## Bos taurus Leucine-rich repeat-containing protein 59 (LRRC59)

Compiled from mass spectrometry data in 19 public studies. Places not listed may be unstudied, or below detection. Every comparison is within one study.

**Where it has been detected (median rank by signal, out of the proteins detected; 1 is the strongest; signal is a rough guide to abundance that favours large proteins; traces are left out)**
granulosa cells	#230 of 4100 (1 study)
soft palate epithelial cells (Bos taurus with Foot-and-mouth disease virus)	#250 of 2400 (1 study)
testis	#360 of 4400 (1 study)
endometrial epithelial cells	#300 of 1700 (1 study)
anterior pituitary	#460 of 3800 (1 study)
cumulus cells	#400 of 2100 (1 study)
liver	#280 of 720 (1 study)
4-6 cell embryo	#470 of 1600 (1 study)
8-12 cell embryo	#510 of 1600 (1 study)
corpus luteum	#540 of 1700 (1 study)
myoblasts	#1000 of 4800 (1 study)
embryo	#650 of 1700 (1 study)
blastocyst	#740 of 2200 (2 studies, 430 to 1000)
MDBK cells (Bos taurus with Caprine alphaherpesvirus 1)	#1000 of 3100 (1 study)
rumen epithelium	#1100 of 3000 (1 study)
peripheral blood lymphocytes	#880 of 1900 (1 study)
submandibular gland	#1200 of 3100 (1 study)
MDBK cells	#1200 of 3100 (1 study)
arcuate nucleus	#1500 of 4300 (1 study)
kidney	#2400 of 5200 (1 study)

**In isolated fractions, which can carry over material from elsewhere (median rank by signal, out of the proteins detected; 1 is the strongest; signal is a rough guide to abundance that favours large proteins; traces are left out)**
rod outer segments, membranes	#840 of 2900 (1 study)

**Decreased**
estrous cycle day 8-12 vs day 5-7, in corpus luteum of German Fleckvieh dairy cows: 2.8× (n=8)
conventional differentiation medium vs undifferentiated myoblasts in myoblast medium, in primary bovine myoblast lines derived from skeletal muscle and expanded in culture: 1.4× (n=2)